## Zea mays LOC100192117 Pathogenesis-related protein 10

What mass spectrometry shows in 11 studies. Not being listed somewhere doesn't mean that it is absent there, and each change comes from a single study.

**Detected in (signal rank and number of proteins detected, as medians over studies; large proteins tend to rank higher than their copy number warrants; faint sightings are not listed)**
- callus	rank 5 of 1400 (1 study)
- root (Zea mays with Herbaspirillum seropedicae)	rank 17 of 1000 (1 study)
- root	rank 39 of 1000 (5 studies, 15 to 190)
- leaf (Zea mays with Bipolaris maydis)	rank 180 of 680 (1 study)
- leaf	rank 300 of 1500 (1 study)

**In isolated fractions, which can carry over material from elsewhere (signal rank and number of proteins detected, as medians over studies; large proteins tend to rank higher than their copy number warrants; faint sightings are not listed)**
- root apoplast, apoplastic fluid	rank 60 of 1200 (1 study)
- root, soluble fraction	rank 90 of 1100 (1 study)

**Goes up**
- callus induced from immature embryo (one month) vs immature embryo, in callus induced in culture from immature zygotic embryos of maize Tuxpeño VS-535 vs immature zygotic embryos of maize Tuxpeño VS-535: quantified only in Callus from immature (n=3)
- callus induced from mature embryo (one month) vs mature embryo, in callus induced in culture from mature zygotic embryos of maize Tuxpeño VS-535 vs mature zygotic embryos of maize Tuxpeño VS-535: quantified only in Callus from mature (n=3)
- drought (10 days) vs well-watered, in inbred B73, in RuBisCO-depleted leaf extracts of maize inbred B73: 4.8x (n=3)

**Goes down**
- PEG osmotic stress vs control in tolerant line, in leaves of popcorn maize seedlings of the osmotic-tolerant inbred line 1824-2: 2.4x (n=3)
- PEG osmotic stress vs control in sensitive line, in leaves of popcorn maize seedlings of the osmotic-sensitive inbred line 1877-3: 2.3x (n=3)
- low nitrogen (10% N) vs high nitrogen (100% N), in roots of popcorn inbred line P2 (high nitrogen use efficiency) at V6 stage: 3.1x (n=3)